Inverted formin-2 (Inf2) in Mus musculus

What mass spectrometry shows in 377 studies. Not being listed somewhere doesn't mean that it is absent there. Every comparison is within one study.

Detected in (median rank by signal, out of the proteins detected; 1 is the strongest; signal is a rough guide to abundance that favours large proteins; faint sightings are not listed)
  KP-1 cells; no. 300 of 3600 (1 study)
  KPK cells; no. 320 of 3700 (1 study)
  B cells; no. 480 of 7500 (1 study)
  cortical astrocytes; no. 660 of 6500 (1 study)
  NCU10K cells; no. 510 of 3600 (1 study)
  TtT/GF cells; no. 390 of 2000 (1 study)
  bEnd.3 cells; no. 670 of 5300 (2 studies, 630 to 710)
  lung fibroblasts; no. 790 of 7100 (1 study)
  B16-F10 cells; no. 830 of 7400 (1 study)
  N9 microglia; no. 810 of 6300 (1 study)
  MH22a cells; no. 840 of 6300 (1 study)
  tenocytes; no. 830 of 6200 (1 study)
  primary myoblasts; no. 760 of 5000 (2 studies, 550 to 960)
  pericytes; no. 770 of 5000 (1 study)
  LLC cells; no. 930 of 5500 (1 study)
  bone marrow inflammatory monocytes; no. 1000 of 6700 (1 study)
  glomeruli; no. 1300 of 9700 (1 study)
  iKras PDAC cells; no. 1000 of 5100 (1 study)
  NIH-3T3 cells; no. 980 of 4900 (7 studies, 570 to 1600)
  forebrain; no. 1200 of 7600 (1 study)
  3T3-L1 adipocytes; no. 820 of 3000 (1 study)
  fibroblasts; no. 1200 of 6400 (2 studies, 860 to 1600)
  E0771 cells; no. 1200 of 6000 (1 study)
  C2C12 cells; no. 1200 of 6100 (2 studies, 1000 to 1400)
  calvarial osteoblasts; no. 1100 of 4800 (1 study)
  lens fiber cells; no. 800 of 2300 (1 study)
  cardiac endothelial cells; no. 780 of 2100 (1 study)
  subcutaneous adipose tissue; no. 1600 of 8700 (1 study)
  osteoclasts; no. 1000 of 3400 (1 study)
  visceral adipose tissue; no. 1600 of 8700 (1 study)
  ML-1 cells; no. 1400 of 7000 (1 study)
  striatum; no. 1200 of 5100 (9 studies, middle half 950 to 1600)
  J774A.1 cells; no. 1400 of 5900 (1 study)
  B16 cells; no. 1300 of 5600 (1 study)
  lymph node fibroblastic reticular cells; no. 950 of 2800 (1 study)
  corpus callosum; no. 1400 of 5100 (2 studies, 930 to 1800)
  bone marrow-derived macrophages; no. 1400 of 5100 (11 studies, middle half 1100 to 1900)
  hepatoma cells; no. 1800 of 8600 (1 study)
  CLU177 cells; no. 1300 of 4100 (1 study)
  immortalized bone marrow-derived macrophages; no. 1400 of 5100 (3 studies, 1200 to 3200)
  embryonic fibroblasts; no. 1600 of 6400 (22 studies, middle half 1200 to 2200)
  podocytes; no. 1500 of 5500 (2 studies, 1500 to 1600)
  cytotoxic T cells; no. 1700 of 6800 (3 studies, 1600 to 3200)
  skin fibroblasts; no. 1500 of 5400 (1 study)
  nucleus accumbens; no. 1300 of 3600 (2 studies, 1200 to 1400)
  lung adenocarcinoma cells; no. 1600 of 5500 (1 study)
  Hepa 1-6 cells; no. 1900 of 7800 (1 study)
  spinal cord macrophages; no. 2100 of 8400 (1 study)
  RAW264.7 cells; no. 1700 of 5300 (3 studies, 1500 to 2900)
  thalamus; no. 2100 of 8800 (1 study)
  cancer-associated fibroblasts; no. 1700 of 5500 (1 study)
  CT26 cells; no. 1100 of 2100 (1 study)
  Y1 cells; no. 1400 of 3400 (1 study)
  kidney medullary cells; no. 1500 of 4200 (1 study)
  C2C12 myotubes; no. 1400 of 3800 (3 studies, 1300 to 1700)
  forebrain excitatory neurons; no. 1600 of 4700 (1 study)
  granulosa cells; no. 1400 of 3200 (1 study)
  immortalized macrophages; no. 1700 of 4900 (1 study)
  splenic red pulp macrophages; no. 2000 of 6400 (1 study)
  NSC-34 cells; no. 1900 of 6300 (1 study)
  nucleus pulposus; no. 1600 of 4300 (1 study)
  epididymal white adipose tissue; no. 2000 of 6200 (3 studies, 2000 to 3600)
  spleen; no. 2200 of 7500 (9 studies, middle half 1900 to 2600)
  liver sinusoidal endothelial cells; no. 2100 of 6500 (1 study)
  muscle stem cells; no. 2000 of 5900 (2 studies, 920 to 3100)
  blood basophils; no. 1600 of 3700 (1 study)
  Ba/F3 cells; no. 1900 of 5300 (2 studies, 1200 to 2700)
  RIL-175 cells; no. 1200 of 1900 (1 study)
  brain; no. 2100 of 5800 (30 studies, middle half 1700 to 2500)
  GT1-7 cells; no. 1700 of 3700 (1 study)
  glomerular endothelial cells; no. 1800 of 4000 (1 study)
  kidney glomerulus; no. 2600 of 8800 (1 study)
  colon epithelial cells; no. 2300 of 6800 (3 studies, 2000 to 3100)
  dorsal root ganglion; no. 2500 of 7900 (3 studies, 1400 to 2900)
  gonadal white adipocytes; no. 2500 of 7600 (1 study)
  cerebral cortex; no. 2300 of 6300 (9 studies, middle half 1900 to 2800)
  cortex; no. 2100 of 5400 (2 studies)
  muscle satellite cells; no. 1500 of 2700 (1 study)
  pulmonary artery smooth muscle cells; no. 1400 of 2200 (1 study)
  Hoxb8-derived macrophages; no. 2100 of 5100 (2 studies, 1900 to 2300)
  induced regulatory T cells; no. 1800 of 3800 (1 study)
  cecal submucosal edema; no. 1400 of 2100 (1 study)
  activated B cells; no. 2700 of 7800 (2 studies, 2200 to 3100)
  Paneth cells (Mus musculus with Salmonella enterica); no. 2100 of 4600 (1 study)
  lung tumor-derived cells; no. 1400 of 2000 (1 study)
  mammary tumor cells; no. 1600 of 2700 (1 study)
  IMG microglial cells; no. 2700 of 7700 (2 studies, 1700 to 3700)
  MEF cells; no. 2300 of 5100 (1 study)
  sciatic nerve; no. 2600 of 6700 (4 studies, 590 to 2700)
  mIMCD-3 cells; no. 2200 of 5100 (2 studies, 2000 to 2400)
  hepatocytes; no. 2700 of 7100 (2 studies, 2500 to 2800)
  MutuDC cells; no. 2500 of 6400 (1 study)
  bone marrow-derived macrophages (Mus musculus with Mycobacterium avium); no. 1500 of 2100 (1 study)
  lymph node T cells; no. 2700 of 7000 (1 study)
  Paneth cells; no. 2200 of 4600 (1 study)
  Th2 cells; no. 2700 of 7200 (2 studies, 2700 to 2800)
  cultured microglia; no. 2700 of 7000 (1 study)
  macrophages; no. 2400 of 5500 (2 studies, 1300 to 3600)
  cortical GFP-negative cells; no. 2300 of 4700 (1 study)
  activated CD4+ T cells; no. 2300 of 4800 (1 study)
  alveolar macrophages; no. 2200 of 4000 (1 study)
  liver endothelial cells; no. 2200 of 4100 (1 study)
  brain endothelial cells; no. 2200 of 4300 (5 studies, 1300 to 2800)
  Pfa1 cells; no. 2200 of 4100 (1 study)
  hippocampus; no. 2400 of 4900 (28 studies, middle half 2100 to 2800)
  gastrocnemius muscle; no. 2300 of 4300 (2 studies, 1900 to 2700)
  tendon; no. 2100 of 3600 (1 study)
  BMA3.1A7 cells; no. 2600 of 5500 (1 study)
  hippocampal CA pyramidal cell layer; no. 2200 of 3800 (1 study)
  prefrontal cortex; no. 2800 of 6200 (3 studies, 1100 to 3100)
  preosteoclasts; no. 2600 of 5600 (1 study)
  dentate gyrus granule cell layer; no. 2200 of 3700 (1 study)
  AML12 cells; no. 2300 of 4100 (3 studies, 1900 to 3100)
  small cell lung cancer cells; no. 2700 of 5700 (1 study)
  circle of Willis; no. 2300 of 4000 (1 study)
  colon; no. 3300 of 8200 (4 studies, 1600 to 4000)
  bone marrow-derived dendritic cells; no. 2100 of 3200 (1 study)
  frontal cortex; no. 2700 of 5400 (2 studies, 2600 to 2700)
  bone marrow monocytes; no. 2300 of 4100 (1 study)
  LM3 cells; no. 2800 of 5800 (1 study)
  liver; no. 2800 of 5700 (46 studies, middle half 2400 to 3400)
  Th17 cells; no. 2900 of 6000 (1 study)
  naive CD4+ T cells; no. 2500 of 4500 (1 study)
  γδT17 cells; no. 3000 of 6100 (1 study)
  AML cells; no. 2900 of 5600 (1 study)
  astrocytes; no. 3300 of 6800 (2 studies, 2900 to 3800)
  bone marrow; no. 3500 of 7600 (2 studies, 3000 to 4000)
  lung tumor; no. 3000 of 5500 (1 study)
  dentate gyrus; no. 2800 of 4700 (1 study)
  glomerulus; no. 3200 of 6200 (4 studies, 2100 to 4000)
  heart; no. 3100 of 6000 (3 studies, 2900 to 4000)
  muscle; no. 2400 of 3500 (1 study)
  BV-2 cells; no. 3200 of 6200 (3 studies, 2300 to 3500)
  lung; no. 3400 of 6600 (10 studies, middle half 2300 to 4600)
  cortico-hippocampal neurons; no. 2600 of 3800 (1 study)
  Neuro-2a cells; no. 3600 of 7200 (2 studies, 3400 to 3700)
  reprogrammed hepatocytes; no. 2700 of 3800 (1 study)
  CD8+ T cells; no. 3600 of 7100 (8 studies, middle half 2900 to 3900)
  pancreas; no. 3900 of 7900 (1 study)
  lineage-negative bone marrow cells; no. 2800 of 4000 (1 study)
  hippocampal neurons; no. 4000 of 8000 (1 study)
  paw skin; no. 3700 of 6900 (2 studies, 3600 to 3800)
  brown adipose tissue; no. 3500 of 6000 (4 studies, 2400 to 3900)
  ovary; no. 3800 of 6900 (2 studies, 3200 to 4400)
  hypothalamus; no. 3900 of 7100 (3 studies, 2400 to 4100)
  kidney; no. 3600 of 5800 (3 studies, 3100 to 4200)
  adipose tissue; no. 3800 of 6500 (1 study)
  pancreatic cancer cells; no. 4000 of 7100 (1 study)
  distal colon; no. 3700 of 6000 (1 study)
  subcutaneous white adipose tissue; no. 3700 of 6100 (3 studies, 3300 to 3900)
  thoracic aorta; no. 4300 of 7900 (1 study)
  primary neurons; no. 4600 of 9200 (1 study)
  CD4+ T cells; no. 4200 of 7100 (5 studies, 2500 to 4700)
  midbrain; no. 3600 of 5100 (1 study)
  proximal colon; no. 3900 of 5900 (1 study)
  gonadal adipose tissue; no. 4100 of 6400 (1 study)
  thymus; no. 4500 of 7900 (2 studies, 4400 to 4700)
  T cells; no. 4400 of 7400 (1 study)
  blood progenitor cells; no. 4700 of 8300 (1 study)
  round spermatids; no. 4400 of 7000 (1 study)
  diaphragm; no. 4100 of 6100 (1 study)
  embryonic stem cells; no. 4500 of 7000 (2 studies, 4000 to 5000)
  cerebellum; no. 4400 of 6600 (3 studies, 3400 to 4500)
  microglia; no. 4700 of 7400 (1 study)
  forearm bone; no. 4400 of 6400 (1 study)
  large intestine; no. 4700 of 7300 (1 study)

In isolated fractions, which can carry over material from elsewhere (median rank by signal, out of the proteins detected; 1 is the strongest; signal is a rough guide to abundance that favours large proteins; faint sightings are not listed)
  embryonic fibroblasts, membranes; no. 310 of 3700 (1 study)
  cerebral cortex, cytosol; no. 690 of 8200 (1 study)
  spinal cord, insoluble fraction; no. 480 of 3800 (1 study)
  C2C12 cells, nucleus; no. 610 of 5800 (1 study)
  brain and spinal cord, myelin; no. 570 of 4400 (1 study)
  hippocampus, cytosol; no. 860 of 7800 (1 study)
  small intestinal epithelial cells, membranes; no. 820 of 6400 (1 study)
  small intestinal epithelial cells, cytosol; no. 810 of 4900 (1 study)
  C2C12 cells, cytoplasm; no. 1100 of 6900 (1 study)
  primary myoblasts, cytoplasm; no. 860 of 3800 (1 study)
  cerebral cortex, synaptoneurosomes; no. 1300 of 8600 (1 study)
  brain, membranes; no. 950 of 3900 (1 study)
  lung, nuclear extract; no. 1400 of 7400 (1 study)
  bone marrow, membranes; no. 1500 of 8500 (1 study)
  liver, nuclear extract; no. 1500 of 6500 (1 study)
  cerebral cortex, synaptosomes; no. 1600 of 6400 (2 studies, 1400 to 1700)
  hippocampus, synaptosomes; no. 2000 of 8100 (1 study)

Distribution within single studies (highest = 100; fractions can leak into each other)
  brain 100, liver 66, kidney 22
  cultured microglia 100, BV-2 cells 66, microglia 2
  brain 100, liver 74, kidney 33
  spleen 100, brain 73, bone marrow 65, liver 62, down to kidney 20
  dorsal root ganglion 100, sciatic nerve 92, dorsal spinal cord 90, paw skin 48
  frontal cortex 100, striatum 88, olfactory bulb 85, hippocampus 53, down to cerebellum 29

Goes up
  3T3-L1 adipocytes differentiated in culture; Lactobacillus reuteri lysate vs untreated, day 8 of differentiation: 3.2-fold (n=4)
  primary B cells from mouse lymph nodes, activated in culture; LPS + IL-4 stimulation vs naive: 8.8-fold (n=3)
  primary B cells from mouse lymph nodes; activated vs naive: 4.2-fold (n=3)
  CD19+ B cells sorted from lymph nodes of adult C57BL/6 mice; LPS and IL-4 (24 h) vs naive: 4.1-fold (n=3)
  B cells purified from lymph nodes of adult C57BL/6 mice; anti-CD40 (40 h) vs naive: 3.4-fold (n=3)
  B cells purified from lymph nodes of adult C57BL/6 mice; anti-CD40 + IL-4 (40 h) vs naive: 9.1-fold (n=3)
  B cells purified from lymph nodes of adult C57BL/6 mice; anti-IgM (40 h) vs naive: 6.6-fold (n=3)
  B cells purified from lymph nodes of adult C57BL/6 mice; anti-IgM + anti-CD40 (40 h) vs naive: 11-fold (n=3); this study has 2 more such comparisons
  cytoplasmic fraction of bone marrow cells from INR leukemic mice co-cultured with bone marrow endothelial cells; Compound 27 Elovl1 inhibitor (5 days) vs vehicle: 1.5-fold (n=3)
  bone marrow-derived macrophages from mice; LPS (48 h) vs untreated, wild type: 10-fold (n=3)
  brain of C57BL/6J mice; 4 weeks vs 1 week of age: 2.5-fold (n=9)
  mouse EPP2 pancreatic cancer cells with doxycycline-induced Cas9; Ctu1 knockout vs control, both with 50 nM rapamycin: 1.5-fold (n=5)
  mouse EPP2 pancreatic cancer cells with doxycycline-induced Cas9; Elp3 knockout vs control, both with 50 nM rapamycin: 1.5-fold (n=5)
  mouse EPP2 pancreatic cancer cells with doxycycline-induced Cas9; 50 nM rapamycin (40 h) vs DMSO in Ctu1 knockout cells: 1.6-fold (n=5)
  medium conditioned for 24 h by gonadal white adipose tissue adipocytes from high-fat-diet-fed mice; medium from Atg7 knockout adipocytes vs medium from wild type adipocytes, both on high-fat diet: 1.8-fold (n=4)
  inguinal white adipose tissue of adult male C57BL/6J mice; high-fat diet-induced obesity vs chow-fed control: 1.7-fold (n=5)
  whole lenses of postnatal day 30 C57BL/6J mice vs whole lenses of postnatal day 1 C57BL/6J mice; postnatal day 30 vs postnatal day 1, wild type: 2.3-fold (n=3)
  cytoplasmic fraction of livers from 3-month-old C57BL/6 mice; hepatocyte-specific Atg7 knockout vs control: 2-fold
  lung tissue of mice; bleomycin-induced fibrosis at day 28 vs healthy day 0: 1.6-fold (n=4)
  lung of adult C57BL/6J mice; bleomycin (21 days) vs PBS, in wild type: 1.3-fold (n=3)
  matrix vesicles isolated from extracellular matrix of MC3T3-E1 mouse osteoblast cultures; day 21 vs day 7 of osteogenic differentiation: 2-fold (n=3)
  CD11b-positive microglia isolated from cerebrum of mice; APP NL-G-F knock-in vs wild type, 12 months old: 3.9-fold (n=3)
  mouse MIN6 pancreatic beta-cells; Tmed6 knockdown vs control: quantified only in Tmed6 knockdown (n=4)
  MutuDC dendritic cell line from mouse; CpG vs mock: 1.7-fold (n=3)
  pancreas of mice; cerulein-induced acute pancreatitis vs sham: 1.7-fold (n=6)
  preosteoclasts derived from mouse bone marrow cells cultured with M-CSF; RANKL vs no RANKL, both with M-CSF and arginine: 1.6-fold (n=4)
  proximal colon of mice; treated vs untreated: 1.8-fold (n=8)
  spleen of C57BL/6J mice; 4 weeks vs 1 week of age: 1.6-fold (n=10)
  in vitro polarised CD4+ T cells from spleen and lymph nodes of mice; HDAC1 knockout vs wild type, under classical Th2 polarisation: 1.4-fold (n=4)
  in vitro polarised CD4+ T cells from spleen and lymph nodes of mice; HDAC1 knockout vs wild type, under pathogenic Th2 polarisation: 1.4-fold (n=3)
  visceral white adipose tissue of adult male C57BL/6 mice; high-fat diet vs control diet: 1.6-fold (n=6)
  visceral white adipose tissue of adult male C57BL/6 mice; high-fat diet in low responders vs control diet: 1.6-fold (n=6)

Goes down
  secreted proteins in concentrated culture supernatant of mouse 9091 pancreatic cancer cells; trametinib plus nintedanib (3 days) vs untreated: 2-fold (n=3)
  secreted proteins in concentrated culture supernatant of mouse 9091 pancreatic cancer cells; trametinib plus nintedanib (7 days) vs untreated: 3.4-fold (n=3)
  splenic B cells from Cd23-cre mice activated for 24 h on CD40L-expressing feeder cells with IL-4; Eif4a1 knockout vs wild type: 1.7-fold (n=3)
  primary B cells from mouse lymph nodes; MYCi361 vs untreated, both activated: 1.6-fold (n=3)
  EpCAM+ colonic epithelial cells sorted from distal colon of C57BL/6 mice; CRM12 C. rodentium-attached cells (6 dpi) vs uninfected: 1.3-fold (n=3)
  mouse embryonic fibroblasts and early iPSC colonies during reprogramming with Yamanaka factors; day 3 vs day 0 of reprogramming, wild-type: 2.6-fold (n=3)
  mouse embryonic fibroblasts and early iPSC colonies during reprogramming with Yamanaka factors; day 3 vs day 0 of reprogramming, CYLD-deficient: 3.3-fold (n=3)
  46C mouse embryonic stem cells; 2i + LIF medium vs serum + LIF medium: 2.3-fold (n=2)
  mouse embryonic stem cell-derived gastruloids; 96 h vs 0 h: quantified only in 0 h (n=3)
  mouse embryonic stem cell-derived gastruloids; 120 h vs 0 h: quantified only in 0 h (n=3)
  immortalized bone-marrow-derived macrophages from mice; Pam3CSK4 (100 ng/mL, 6 h) vs untreated: 2-fold (n=3)
  immortalized bone-marrow-derived macrophages from mice; Pam3CSK4 priming then transfected Kdo2-lipid A vs untreated: 1.6-fold (n=3)
  immortalized bone-marrow-derived macrophages from mice; Pam3CSK4 priming then transfected lipid IVa vs untreated: 1.5-fold (n=3)
  mini-gut organoids grown from mouse Lgr5+ intestinal stem cells in Matrigel; differentiated enterocyte-like state (Wnt inhibition with IWP-2) vs crypt-like state (Wnt stimulation with CHIR99021): 5.1-fold (n=3)
  mini-gut organoids grown in Matrigel from mouse Lgr5+ intestinal stem cells; differentiated (Wnt inhibition, IWP-2) vs crypt-like (Wnt stimulation, CHIR99021): 4.5-fold (n=3)
  quiescent primary lung fibroblasts from mice, grown to confluence in culture; 450 mOsm/l medium vs 350 mOsm/l control, both at 37 °C: 1.4-fold (n=2)
  cultured primary mouse mast cells; IgE, IL-4 and IL-33 vs untreated: 1.7-fold (n=4)
  mouse NIH-3T3 fibroblasts; valinomycin vs vehicle: 2.1-fold (n=3)
  mouse NIH-3T3 fibroblasts; valinomycin with oleic acid vs valinomycin alone: 2.8-fold (n=3)
  sorted male germ cells from mouse testis; early diplotene vs late pachytene spermatocytes: quantified only in Late pachytene (n=3)
  splenic B cells from adult C57BL/6J mice; fluvastatin pre-treatment vs none, both LPS + IL-4 in cholesterol-free medium: 1.6-fold (n=4)

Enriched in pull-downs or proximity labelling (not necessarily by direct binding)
  anti-FLAG pull-downs from Atg7 knockout mouse embryonic fibroblasts; ATG7(2) pull-down vs empty vector pull-down: quantified only in ATG7(2) bait (n=3)

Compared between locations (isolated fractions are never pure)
  extracellular vesicles from mouse 4T1 breast cancer cells; MoVes vs small EVs: 3.1-fold lower (n=3)
  extracellular vesicles from mouse 4T1 breast cancer cells; MoVes vs large EVs: 3.9-fold lower (n=3)
  Mus musculus; brain capillary fraction vs whole brain lysate: 2.5-fold higher (n=4)
  Mus musculus; cerebellum vs frontal cortex: 3.2-fold lower (n=8)
  Mus musculus; GFP-positive interneurons vs GFP-negative cells, both sham: 2.4-fold lower (n=6)
  Mus musculus; cTECs vs mTECs: 1.7-fold lower (n=3)
  Mus musculus; kidney vs brain: 4.6-fold lower (n=2)
  Mus musculus; kidney vs brain: 3.1-fold lower (n=2)
  Mus musculus nuclear extract; kidney vs liver, ZT4: 6.9-fold lower (n=3)
  Mus musculus nuclear extract; kidney vs liver, ZT7: 6.6-fold lower (n=3)
  Mus musculus nuclear extract; kidney vs liver, ZT10: 6.8-fold lower (n=3)
  Mus musculus; liver vs brain: 1.5-fold lower (n=2)
  Mus musculus; liver vs brain: 1.4-fold lower (n=2)

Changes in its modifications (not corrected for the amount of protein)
  S1174 phosphorylation (Q0GNC1): quiescent primary lung fibroblasts from mice, grown to confluence in culture; 450 mOsm/l medium vs 350 mOsm/l control, both at 37 °C: 1.4-fold lower (n=2)
  S1186 phosphorylation (Q0GNC1): mouse Ba/F3 pro-B cells expressing JAK2 V617F; Ybx1 shRNA knockdown vs non-targeting shRNA: 2.1-fold lower (n=4)
  S1212 phosphorylation (Q0GNC1): ULK1/ULK2 double knockout mouse embryonic fibroblasts; HBSS starvation (1 h) vs fed DMEM, in ULK1-re-expressing cells: 2.1-fold higher (n=5)
  S1212 phosphorylation (Q0GNC1): quiescent primary lung fibroblasts from mice, grown to confluence in culture; 450 mOsm/l medium vs 350 mOsm/l control, both at 37 °C: 1.6-fold lower (n=2)
  S1212 phosphorylation (Q0GNC1): mouse NIH3T3 cell clones stably expressing human Erk1; day 3 vs day 1 after plating, Erk1 R84H: 3.6-fold higher (n=3)
  S1218 phosphorylation (Q0GNC1): hippocampus of adult male C57BL/6N mice; pilocarpine-induced status epilepticus vs mock treatment, both 4 h after, diazepam given to both: 1.4-fold lower (n=4)
  S1226 phosphorylation (Q0GNC1): quiescent primary lung fibroblasts from mice, grown to confluence in culture; 32 °C vs 37 °C, both in 350 mOsm/l medium: 2-fold higher (n=2)
  S1228 phosphorylation (Q0GNC1): mouse NIH3T3 cell clones stably expressing human Erk1; BVD-523 vs no inhibitor, wild-type Erk1, day 3: 4-fold higher (n=3)
  S1228 phosphorylation (Q0GNC1): mouse NIH3T3 cell clones stably expressing human Erk1; BVD-523 vs no inhibitor, Erk1 R84S, day 3: 3.6-fold higher (n=3)
  S1251 phosphorylation (Q0GNC1): mouse Ba/F3 pro-B cells expressing JAK2; JAK2 V617F vs wild-type JAK2, both untreated: 1.7-fold higher (n=4)
  S1251 phosphorylation (Q0GNC1): ULK1/ULK2 double knockout mouse embryonic fibroblasts; HBSS starvation (1 h) vs fed DMEM, in ULK1-re-expressing cells: 2.1-fold lower (n=5)
  S1251 phosphorylation (Q0GNC1): hippocampus of adult male C57BL/6N mice; pilocarpine-induced status epilepticus vs mock treatment, both 24 h after, diazepam given to both: 1.5-fold higher (n=4)
  S1251 phosphorylation (Q0GNC1): quiescent primary lung fibroblasts from mice, grown to confluence in culture; 32 °C vs 37 °C, both in 350 mOsm/l medium: 1.5-fold lower (n=2)
  S844 phosphorylation (Q0GNC1): mouse embryonic fibroblast lysate immobilized on beads, on-bead in vitro kinase assay; wild-type ULK1 vs kinase-dead ULK1: 4.9-fold lower (n=3)
  T1203 phosphorylation (Q0GNC1): mouse 3T3-L1 adipocytes differentiated in culture; dexamethasone vs untreated, both unstimulated: 1.7-fold higher (n=4)
  T1203 phosphorylation (Q0GNC1): mouse Ba/F3 pro-B cells expressing JAK2; ruxolitinib and EPO vs EPO alone, wild-type JAK2: 1.5-fold lower (n=4)
  T1203 phosphorylation (Q0GNC1): quiescent primary lung fibroblasts from mice, grown to confluence in culture; 450 mOsm/l medium vs 350 mOsm/l control, both at 37 °C: 1.5-fold lower (n=2)
  T1203 phosphorylation (Q0GNC1): quiescent primary lung fibroblasts from mice, grown to confluence in culture; 32 °C vs 37 °C, both in 350 mOsm/l medium: 1.3-fold higher (n=2)